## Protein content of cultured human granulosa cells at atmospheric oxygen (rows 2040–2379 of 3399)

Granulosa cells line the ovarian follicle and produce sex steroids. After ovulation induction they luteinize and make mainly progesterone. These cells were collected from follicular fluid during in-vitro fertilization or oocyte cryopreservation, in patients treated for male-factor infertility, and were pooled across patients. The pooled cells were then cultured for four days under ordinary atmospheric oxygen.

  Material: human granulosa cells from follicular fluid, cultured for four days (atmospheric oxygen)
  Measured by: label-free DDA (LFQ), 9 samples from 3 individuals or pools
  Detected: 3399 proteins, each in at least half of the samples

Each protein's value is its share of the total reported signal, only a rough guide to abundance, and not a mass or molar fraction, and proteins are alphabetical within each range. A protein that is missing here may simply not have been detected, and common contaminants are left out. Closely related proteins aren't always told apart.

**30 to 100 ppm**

| gene | protein name |
| --- | --- |
| AAK1 | AP2-associated protein kinase 1 |
| ABCB6 | ATP-binding cassette sub-family B member 6 |
| ABCC4 | ATP-binding cassette sub-family C member 4 |
| ABCF2 | ATP-binding cassette sub-family F member 2 |
| ABHD16A | Phosphatidylserine lipase ABHD16A |
| ACADS | Short-chain specific acyl-CoA dehydrogenase, mitochondrial |
| ACSS3 | Acyl-CoA synthetase short-chain family member 3, mitochondrial |
| ADA | Adenosine deaminase |
| ADD1 | Alpha-adducin |
| ADD3 | Gamma-adducin |
| ADK | Adenosine kinase |
| AKAP12 | A-kinase anchor protein 12 |
| AKAP8 | A-kinase anchor protein 8 |
| ALG6 | Dolichyl pyrophosphate Man9GlcNAc2 alpha-1,3-glucosyltransferase |
| AMPD2 | AMP deaminase 2 |
| ANKHD1 | Ankyrin repeat and KH domain-containing protein 1 |
| ANO10 | Anoctamin-10 |
| AP1S1 | AP-1 complex subunit sigma-1A |
| AP2S1 | AP-2 complex subunit sigma |
| AP3D1 | AP-3 complex subunit delta-1 |
| AP3S1 | AP-3 complex subunit sigma-1 |
| APOOL | MICOS complex subunit MIC27 |
| ARFGAP1 | ADP-ribosylation factor GTPase-activating protein 1 |
| ARGLU1 | Arginine and glutamate-rich protein 1 |
| ARHGAP18 | Rho GTPase-activating protein 18 |
| ARHGEF7 | Rho guanine nucleotide exchange factor 7 |
| ARMT1 | Damage-control phosphatase ARMT1 |
| ASL | Argininosuccinate lyase |
| ASNS | Asparagine synthetase [glutamine-hydrolyzing] |
| B4GALT1 | Beta-1,4-galactosyltransferase 1 |
| BAG6 | Large proline-rich protein BAG6 |
| BCAS2 | Pre-mRNA-splicing factor SPF27 |
| BCS1L | Mitochondrial chaperone BCS1 |
| BDH2 | Dehydrogenase/reductase SDR family member 6 |
| BET1 | BET1 homolog |
| BROX | BRO1 domain-containing protein BROX |
| BZW2 | eIF5-mimic protein 1 |
| C8orf82 | UPF0598 protein C8orf82 |
| CAB39 | Calcium-binding protein 39 |
| CAD | Multifunctional protein CAD |
| CADM4 | Cell adhesion molecule 4 |
| CAMK2D | Calcium/calmodulin-dependent protein kinase type II subunit delta |
| CANT1 | Soluble calcium-activated nucleotidase 1 |
| CBFB | Core-binding factor subunit beta |
| CBX5 | Chromobox protein homolog 5 |
| CC2D1A | Coiled-coil and C2 domain-containing protein 1A |
| CCAR1 | Cell division cycle and apoptosis regulator protein 1 |
| CCDC51 | Mitochondrial potassium channel |
| CCDC69 | Coiled-coil domain-containing protein 69 |
| CCS | Copper chaperone for superoxide dismutase |
| CD200 | OX-2 membrane glycoprotein |
| CD2AP | CD2-associated protein |
| CDC42BPB | Serine/threonine-protein kinase MRCK beta |
| CDH11 | Cadherin-11 |
| CDK18 | Cyclin-dependent kinase 18 |
| CDK5RAP3 | CDK5 regulatory subunit-associated protein 3 |
| CDV3 | Protein CDV3 homolog |
| CELF1 | CUGBP Elav-like family member 1 |
| CHCHD4 | Mitochondrial intermembrane space import and assembly protein 40 |
| CHD4 | Chromodomain-helicase-DNA-binding protein 4 |
| CHMP2A | Charged multivesicular body protein 2a |
| CHPF | Chondroitin sulfate synthase 2 |
| CIAPIN1 | Anamorsin |
| COL3A1 | Collagen alpha-1(III) chain |
| COL6A2 | Collagen alpha-2(VI) chain |
| COMMD8 | COMM domain-containing protein 8 |
| COX7A2L | Cytochrome c oxidase subunit 7A2-like, mitochondrial |
| CPD | Carboxypeptidase D |
| CPQ | Carboxypeptidase Q |
| CRABP2 | Cellular retinoic acid-binding protein 2 |
| CRK | Adapter molecule crk |
| CUL7 | Cullin-7 |
| CYP17A1 | Steroid 17-alpha-hydroxylase/17,20 lyase |
| CYP20A1 | Cytochrome P450 20A1 |
| DCTN3 | Dynactin subunit 3 |
| DDX18 | ATP-dependent RNA helicase DDX18 |
| DDX23 | Probable ATP-dependent RNA helicase DDX23 |
| DEGS1 | Sphingolipid delta(4)-desaturase DES1 |
| DFFA | DNA fragmentation factor subunit alpha |
| DGLUCY | D-glutamate cyclase, mitochondrial |
| DHRS4 | Dehydrogenase/reductase SDR family member 4 |
| DHRS7B | Dehydrogenase/reductase SDR family member 7B |
| DHX36 | ATP-dependent DNA/RNA helicase DHX36 |
| DNAJB12 | DnaJ homolog subfamily B member 12 |
| DNAJC10 | DnaJ homolog subfamily C member 10 |
| DNAJC19 | Mitochondrial import inner membrane translocase subunit TIM14 |
| DNAJC7 | DnaJ homolog subfamily C member 7 |
| DRG1 | Developmentally-regulated GTP-binding protein 1 |
| DYNC1LI2 | Cytoplasmic dynein 1 light intermediate chain 2 |
| DYNLT1 | Dynein light chain Tctex-type 1 |
| EDF1 | Endothelial differentiation-related factor 1 |
| EDIL3 | EGF-like repeat and discoidin I-like domain-containing protein 3 |
| EEA1 | Early endosome antigen 1 |
| EHD2 | EH domain-containing protein 2 |
| EHHADH | Peroxisomal bifunctional enzyme |
| EIF2B2 | Translation initiation factor eIF2B subunit beta |
| EIF2B4 | Translation initiation factor eIF2B subunit delta |
| EIF2B5 | Translation initiation factor eIF2B subunit epsilon |
| EIF4G2 | Eukaryotic translation initiation factor 4 gamma 2 |
| ELMOD2 | ELMO domain-containing protein 2 |
| EMC7 | Endoplasmic reticulum membrane protein complex subunit 7 |
| EPHA2 | Ephrin type-A receptor 2 |
| EPN1 | Epsin-1 |
| EPS15 | Epidermal growth factor receptor substrate 15 |
| EXOG | Nuclease EXOG, mitochondrial |
| FAH | Fumarylacetoacetase |
| FAM20B | Glycosaminoglycan xylosylkinase |
| FASTKD2 | FAST kinase domain-containing protein 2, mitochondrial |
| FEN1 | Flap endonuclease 1 |
| FHOD3 | FH1/FH2 domain-containing protein 3 |
| FTSJ3 | pre-rRNA 2'-O-ribose RNA methyltransferase FTSJ3 |
| GASK1B | Golgi-associated kinase 1B |
| GATM | Glycine amidinotransferase, mitochondrial |
| GBF1 | Golgi-specific brefeldin A-resistance guanine nucleotide exchange factor 1 |
| GCLM | Glutamate--cysteine ligase regulatory subunit |
| GHDC | GH3 domain-containing protein |
| GID8 | Glucose-induced degradation protein 8 homolog |
| GIPC1 | PDZ domain-containing protein GIPC1 |
| GLTP | Glycolipid transfer protein |
| GNE | Bifunctional UDP-N-acetylglucosamine 2-epimerase/N-acetylmannosamine kinase |
| GNG5 | Guanine nucleotide-binding protein G(I)/G(S)/G(O) subunit gamma-5 |
| GNPTG | N-acetylglucosamine-1-phosphotransferase subunit gamma |
| GOLGA5 | Golgin subfamily A member 5 |
| GOLM1 | Golgi membrane protein 1 |
| GOPC | Golgi-associated PDZ and coiled-coil motif-containing protein |
| GPR107 | Protein GPR107 |
| GTPBP1 | GTP-binding protein 1 |
| GTPBP4 | GTP-binding protein 4 |
| GXYLT1 | Glucoside xylosyltransferase 1 |
| HBS1L | HBS1-like protein |
| HEATR1 | HEAT repeat-containing protein 1 |
| HEBP2 | Heme-binding protein 2 |
| HOOK3 | Protein Hook homolog 3 |
| IAH1 | Isoamyl acetate-hydrolyzing esterase 1 homolog |
| IFI16 | Gamma-interferon-inducible protein 16 |
| IFI35 | Interferon-induced 35 kDa protein |
| IGF1R | Insulin-like growth factor 1 receptor |
| IL6ST | Interleukin-6 receptor subunit beta |
| JPT2 | Jupiter microtubule associated homolog 2 |
| KCTD12 | BTB/POZ domain-containing protein KCTD12 |
| LANCL1 | Glutathione S-transferase LANCL1 |
| LCLAT1 | Lysocardiolipin acyltransferase 1 |
| LGALS7 | Galectin-7 |
| LNPEP | Leucyl-cystinyl aminopeptidase |
| LSM1 | U6 snRNA-associated Sm-like protein LSm1 |
| LYRM4 | LYR motif-containing protein 4 |
| MACROD1 | ADP-ribose glycohydrolase MACROD1 |
| MAD1L1 | Mitotic spindle assembly checkpoint protein MAD1 |
| MAGOH/MAGOHB | Protein mago nashi homolog |
| MAIP1 | m-AAA protease-interacting protein 1, mitochondrial |
| MAN2A1 | Alpha-mannosidase 2 |
| MAOA | Amine oxidase [flavin-containing] A |
| MAP1B | Microtubule-associated protein 1B |
| MAP2K4 | Dual specificity mitogen-activated protein kinase kinase 4 |
| MAPK3 | Mitogen-activated protein kinase 3 |
| MBLAC2 | Acyl-coenzyme A thioesterase MBLAC2 |
| MCTS1/MCTS2 | Malignant T-cell-amplified sequence 1 |
| MEMO1 | Protein MEMO1 |
| MFSD10 | Major facilitator superfamily domain-containing protein 10 |
| MICA | MHC class I polypeptide-related sequence A |
| MIPEP | Mitochondrial intermediate peptidase |
| MLYCD | Malonyl-CoA decarboxylase, mitochondrial |
| MMP14 | Matrix metalloproteinase-14 |
| MOB1B/MOB1A | MOB kinase activator 1B |
| MPV17 | Mitochondrial inner membrane protein Mpv17 |
| MPZL1 | Myelin protein zero-like protein 1 |
| MRPL1 | Large ribosomal subunit protein uL1m |
| MRPL15 | Large ribosomal subunit protein uL15m |
| MRPL23 | Large ribosomal subunit protein uL23m |
| MRPL24 | Large ribosomal subunit protein uL24m |
| MRPL38 | Large ribosomal subunit protein mL38 |
| MRPL40 | Large ribosomal subunit protein mL40 |
| MRPL48 | Large ribosomal subunit protein mL48 |
| MRPL53 | Large ribosomal subunit protein mL53 |
| MRPS24 | Small ribosomal subunit protein uS3m |
| MRPS25 | Small ribosomal subunit protein mS25 |
| MRPS34 | Small ribosomal subunit protein mS34 |
| MRPS35 | Small ribosomal subunit protein mS35 |
| MTHFD2 | Bifunctional methylenetetrahydrofolate dehydrogenase/cyclohydrolase, mitochondrial |
| MTR | Methionine synthase |
| MTTP | Microsomal triglyceride transfer protein large subunit |
| MYEF2 | Myelin expression factor 2 |
| NAE1 | NEDD8-activating enzyme E1 regulatory subunit |
| NASP | Nuclear autoantigenic sperm protein |
| NBAS | NBAS subunit of NRZ tethering complex |
| NCDN | Neurochondrin |
| NCKAP1 | Nck-associated protein 1 |
| NDUFA11 | NADH dehydrogenase [ubiquinone] 1 alpha subcomplex subunit 11 |
| NDUFA6 | NADH dehydrogenase [ubiquinone] 1 alpha subcomplex subunit 6 |
| NDUFB7 | NADH dehydrogenase [ubiquinone] 1 beta subcomplex subunit 7 |
| NDUFB8 | NADH dehydrogenase [ubiquinone] 1 beta subcomplex subunit 8, mitochondrial |
| NIT1 | Deaminated glutathione amidase |
| NIT2 | Omega-amidase NIT2 |
| NOL6 | Nucleolar protein 6 |
| NPTX2 | Neuronal pentraxin-2 |
| NRBP1 | Nuclear receptor-binding protein |
| NT5DC1 | 5'-nucleotidase domain-containing protein 1 |
| NUDT9 | ADP-ribose pyrophosphatase, mitochondrial |
| NUP43 | Nucleoporin Nup43 |
| OCIAD2 | OCIA domain-containing protein 2 |
| ORMDL1/ORMDL2 | ORM1-like protein 1 |
| OS9 | Protein OS-9 |
| OSBPL11 | Oxysterol-binding protein-related protein 11 |
| OSTF1 | Osteoclast-stimulating factor 1 |
| P4HTM | Transmembrane prolyl 4-hydroxylase |
| PAM | Peptidyl-glycine alpha-amidating monooxygenase |
| PAPSS1 | Bifunctional 3'-phosphoadenosine 5'-phosphosulfate synthase 1 |
| PARP4 | Protein mono-ADP-ribosyltransferase PARP4 |
| PBDC1 | Protein PBDC1 |
| PCCB | Propionyl-CoA carboxylase beta chain, mitochondrial |
| PCK2 | Phosphoenolpyruvate carboxykinase [GTP], mitochondrial |
| PCYT1A | Choline-phosphate cytidylyltransferase A |
| PDE12 | 2',5'-phosphodiesterase 12 |
| PEF1 | Peflin |
| PFN2 | Profilin |
| PGM3 | Phosphoacetylglucosamine mutase |
| PHPT1 | 14 kDa phosphohistidine phosphatase |
| PI4K2A | Phosphatidylinositol 4-kinase type 2-alpha |
| PIGU | GPI-anchor transamidase component PIGU |
| PLAA | Phospholipase A-2-activating protein |
| PLXNB2 | Plexin-B2 |
| PMM2 | Phosphomannomutase 2 |
| PNN | Pinin |
| PNPLA6 | Patatin-like phospholipase domain-containing protein 6 |
| PNPO | Pyridoxine-5'-phosphate oxidase |
| POLR1C | DNA-directed RNA polymerases I and III subunit RPAC1 |
| POLR2E | DNA-directed RNA polymerases I, II, and III subunit RPABC1 |
| PPM1G | Protein phosphatase 1G |
| PPME1 | Protein phosphatase methylesterase 1 |
| PPP1R12A | Protein phosphatase 1 regulatory subunit 12A |
| PPP1R13L | RelA-associated inhibitor |
| PPP1R14B | Protein phosphatase 1 regulatory subunit 14B |
| PPP2R5E | Serine/threonine-protein phosphatase 2A 56 kDa regulatory subunit epsilon isoform |
| PRKCD | Protein kinase C delta type |
| PRPS1 | Ribose-phosphate pyrophosphokinase 1 |
| PRPSAP2 | Phosphoribosyl pyrophosphate synthase-associated protein 2 |
| PSIP1 | PC4 and SFRS1-interacting protein |
| PSMD10 | 26S proteasome non-ATPase regulatory subunit 10 |
| PTPN1 | Tyrosine-protein phosphatase non-receptor type 1 |
| PURB | Transcriptional regulator protein Pur-beta |
| PYGL | Glycogen phosphorylase, liver form |
| QPCTL | Glutaminyl-peptide cyclotransferase-like protein |
| RAB3GAP1 | Rab3 GTPase-activating protein catalytic subunit |
| RAB43 | Ras-related protein Rab-43 |
| RABL3 | Rab-like protein 3 |
| RANBP3 | Ran-binding protein 3 |
| RAP2B | Ras-related protein Rap-2b |
| RAP2C | Ras-related protein Rap-2c |
| RBM14 | RNA-binding protein 14 |
| RBM3 | RNA-binding protein 3 |
| RCC1 | Regulator of chromosome condensation |
| RDH13 | Retinol dehydrogenase 13 |
| RECQL | ATP-dependent DNA helicase Q1 |
| RELA | RELA protein |
| REXO2 | Oligoribonuclease, mitochondrial |
| RHOT1 | Mitochondrial Rho GTPase 1 |
| RMDN3 | Regulator of microtubule dynamics protein 3 |
| RNASET2 | Ribonuclease T2 |
| RNPEP | Aminopeptidase B |
| RNPS1 | RNA-binding protein with serine-rich domain 1 |
| RPL37A | Large ribosomal subunit protein eL43 |
| RPL7L1 | Ribosomal protein uL30-like |
| RRAS | Ras-related protein R-Ras |
| RRM2B | Ribonucleoside-diphosphate reductase subunit M2 B |
| RRP12 | RRP12-like protein |
| RSU1 | Ras suppressor protein 1 |
| RWDD1 | RWD domain-containing protein 1 |
| S100A4 | Protein S100-A4 |
| SAE1 | SUMO-activating enzyme subunit 1 |
| SAFB2 | Scaffold attachment factor B2 |
| SCRN3 | Secernin-3 |
| SDHAF4 | Succinate dehydrogenase assembly factor 4, mitochondrial |
| SDR39U1 | Epimerase family protein SDR39U1 |
| SF3B6 | Splicing factor 3B subunit 6 |
| SGPL1 | Sphingosine-1-phosphate lyase 1 |
| SH2D4A | SH2 domain-containing protein 4A |
| SHPK | Sedoheptulokinase |
| SIAE | Sialate O-acetylesterase |
| SKIC2 | Superkiller complex protein 2 |
| SLC1A4 | Neutral amino acid transporter A |
| SLC33A1 | Acetyl-coenzyme A transporter 1 |
| SLC35A4 | SLC35A4 upstream open reading frame protein |
| SLC39A10 | Zinc transporter ZIP10 |
| SLK | STE20-like serine/threonine-protein kinase |
| SMAD3 | Mothers against decapentaplegic homolog 3 |
| SMARCA5 | SWI/SNF-related matrix-associated actin-dependent regulator of chromatin subfamily A member 5 |
| SMARCE1 | SWI/SNF-related matrix-associated actin-dependent regulator of chromatin subfamily E member 1 |
| SMU1 | WD40 repeat-containing protein SMU1 |
| SNX18 | Sorting nexin-18 |
| SNX9 | Sorting nexin-9 |
| SON | Protein SON |
| SPAG9 | C-Jun-amino-terminal kinase-interacting protein 4 |
| SPRYD4 | SPRY domain-containing protein 4 |
| SQSTM1 | Sequestosome-1 |
| STIM1 | Stromal interaction molecule 1 |
| STK24 | Serine/threonine-protein kinase 24 |
| STK4 | Serine/threonine-protein kinase 4 |
| STRN3 | Striatin-3 |
| STUB1 | E3 ubiquitin-protein ligase CHIP |
| STX5 | Syntaxin-5 |
| STX7 | Syntaxin-7 |
| STX8 | Syntaxin-8 |
| STXBP2 | Syntaxin-binding protein 2 |
| SUN1 | SUN domain-containing protein 1 |
| SUPV3L1 | ATP-dependent RNA helicase SUPV3L1, mitochondrial |
| TBC1D23 | TBC1 domain family member 23 |
| TBC1D9B | TBC1 domain family member 9B |
| TBCE | Tubulin-specific chaperone E |
| THNSL1 | Threonine synthase-like 1 |
| TIGAR | Fructose-2,6-bisphosphatase TIGAR |
| TIMM9 | Mitochondrial import inner membrane translocase subunit Tim9 |
| TKFC | Triokinase/FMN cyclase |
| TMCO1 | Calcium load-activated calcium channel |
| TMED3 | Transmembrane emp24 domain-containing protein 3 |
| TMEM165 | Putative divalent cation/proton antiporter TMEM165 |
| TMEM87A | Transmembrane protein 87A |
| TNS3 | Tensin-3 |
| TOR1A | Torsin-1A |
| TRIP11 | Thyroid receptor-interacting protein 11 |
| TXLNA | Alpha-taxilin |
| TXNDC15 | Thioredoxin domain-containing protein 15 |
| UBA2 | SUMO-activating enzyme subunit 2 |
| UBE2K | Ubiquitin-conjugating enzyme E2 K |
| UBE2L6 | Ubiquitin/ISG15-conjugating enzyme E2 L6 |
| UBR4 | E3 ubiquitin-protein ligase UBR4 |
| UBXN4 | UBX domain-containing protein 4 |
| UCHL5 | Ubiquitin carboxyl-terminal hydrolase isozyme L5 |
| UFC1 | Ubiquitin-fold modifier-conjugating enzyme 1 |
| UGGT2 | UDP-glucose:glycoprotein glucosyltransferase 2 |
| USP13 | Ubiquitin carboxyl-terminal hydrolase 13 |
| USP7 | Ubiquitin carboxyl-terminal hydrolase 7 |
| VLDLR | Very low-density lipoprotein receptor |
| VPS28 | Vacuolar protein sorting-associated protein 28 homolog |
| VPS4B | Vacuolar protein sorting-associated protein 4B |
| VTA1 | Vacuolar protein sorting-associated protein VTA1 homolog |
| WASHC2C/WASHC2A | WASH complex subunit 2C |
| WDR18 | WD repeat-containing protein 18 |
| XPO7 | Exportin-7 |
| YKT6 | Synaptobrevin homolog YKT6 |
| YME1L1 | ATP-dependent zinc metalloprotease YME1L1 |